**Hsd11b2, 11-beta-hydroxysteroid dehydrogenase type 2, Mus musculus**

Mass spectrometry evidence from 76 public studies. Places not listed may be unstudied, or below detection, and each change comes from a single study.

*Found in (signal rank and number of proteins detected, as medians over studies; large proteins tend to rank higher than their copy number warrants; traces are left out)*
- intestinal epithelial cells — #99 of 7300 (1 study)
- distal colon — #170 of 6000 (1 study)
- proximal colon — #320 of 5900 (1 study)
- large intestine — #360 of 7300 (1 study)
- colon epithelial cells — #420 of 5800 (4 studies, 170 to 1700)
- kidney tubules — #530 of 6100 (2 studies, 480 to 590)
- cecum — #610 of 4200 (1 study)
- kidney — #740 of 4800 (28 studies, middle half 490 to 1000)
- colon enterocytes — #420 of 1500 (1 study)
- colon epithelium (Mus musculus with Citrobacter rodentium) — #890 of 6300 (1 study)
- colon — #680 of 3300 (12 studies, middle half 510 to 780)
- feces (microbial community with Mus musculus) — #210 of 310 (1 study)
- colon (Mus musculus with Citrobacter rodentium) — #850 of 4700 (1 study)
- colon secretory progenitor cells — #420 of 1100 (1 study)
- colon absorptive progenitor cells — #530 of 1600 (1 study)
- granulosa cells — #1200 of 3200 (1 study)
- colonic mucus — #800 of 1500 (1 study)
- ovary — #1800 of 6900 (2 studies, 1500 to 2100)
- small intestine epithelium — #1500 of 4200 (2 studies)
- glomerulus — #1500 of 4200 (3 studies, 920 to 2300)
- ileum — #1800 of 6100 (1 study)
- kidney cortex — #980 of 1700 (1 study)
- colon crypt stem cells — #1000 of 1600 (1 study)
- intestinal crypts — #1600 of 3800 (2 studies, 510 to 2700)
- intestine — #2500 of 8000 (1 study)
- head — #2800 of 5800 (1 study)
- posterior presomitic mesoderm — #3200 of 7400 (1 study)
- full-grown oocytes — #2800 of 4200 (1 study)
- glomeruli — #4300 of 9700 (1 study)
- jejunum — #3300 of 5400 (3 studies, 2400 to 6600)
- embryo head — #3900 of 7400 (1 study)
- small intestine — #3600 of 6000 (2 studies, 3200 to 3900)
- kidney glomerulus — #4300 of 8800 (1 study)
- anterior presomitic mesoderm — #4000 of 7500 (1 study)
- somites — #4300 of 7500 (1 study)
- embryo — #3800 of 5700 (1 study)
- podocytes — #5100 of 7400 (1 study)

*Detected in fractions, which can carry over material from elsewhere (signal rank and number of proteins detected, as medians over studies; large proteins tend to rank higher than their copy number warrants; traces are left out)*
- kidney, integral membranes — #300 of 1700 (1 study)
- kidney, extracted fraction — #540 of 2300 (1 study)
- kidney, nuclear extract — #1400 of 7200 (1 study)

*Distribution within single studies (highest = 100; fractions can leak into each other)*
- kidney 100, brain 12, liver 9
- kidney 100
- kidney 100, liver 11, brain 6
- large intestine 100, kidney 47, small intestine 10

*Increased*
- EpCAM+ colonic epithelial cells sorted from distal colon of C57BL/6 mice; C. rodentium-attached vs non-attached cells, wild-type infection at 6 dpi: 1.6× (n=3)
- EpCAM+ colonic epithelial cells sorted from distal colon of C57BL/6 mice; C. rodentium-attached vs non-attached cells, CRM12 infection at 6 dpi: 1.6× (n=3)
- mouse embryonic stem cell-derived gastruloids; 96 h vs 0 h: quantified only in 96 h (n=3)
- mouse embryonic stem cell-derived gastruloids; 120 h vs 0 h: quantified only in 120 h (n=3)
- kidney of C57BL/6J mice; 4 weeks vs 1 week of age: 2× (n=10)

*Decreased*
- decellularized extracellular matrix of colon from mice; DSS colitis day 10 vs healthy: 5× (n=5)
- EpCAM+ colonic epithelial cells sorted from distal colon of C57BL/6 mice; wild-type C. rodentium-attached cells (6 dpi) vs uninfected: 1.4× (n=3)
- intestinal epithelial cells isolated from the colon of mice; wild-type Citrobacter rodentium infection vs uninfected: 1.4× (n=2)
- oocyte-like cells (mini-oocytes) induced in culture from mouse embryonic stem cells vs fully grown oocytes collected from ovaries of mice; 4F mini-oocytes (day 21) vs in vivo fully grown oocytes: quantified only in In vivo oocytes (n=3)

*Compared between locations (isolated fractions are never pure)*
- Mus musculus; secretory progenitors and deep crypt secretory cells vs stem cells: 3.2× higher (n=3)
- FACS-sorted cells from mouse embryonic stem cell-derived gastruloids; RFP-positive vs reporter-negative cells: 7.8× higher (n=3)
- Mus musculus; kidney vs brain: 8.4× higher (n=2)
- Mus musculus; kidney vs brain: 15× higher (n=2)
- Mus musculus nuclear extract; kidney vs liver, ZT4: quantified only in Kidney ZT4 (n=3)
- Mus musculus nuclear extract; kidney vs liver, ZT10: quantified only in Kidney ZT10 (n=3)
- Mus musculus; liver vs brain: 1.7× higher (n=2)
- Mus musculus; lung vs kidney: quantified only in kidney (n=3)
- Mus musculus nuclear extract; lung vs liver, ZT7: quantified only in Liver ZT7 (n=3)
- Mus musculus; epithelial cell-enriched fraction vs whole jejunum tissue: 1.7× higher (n=9)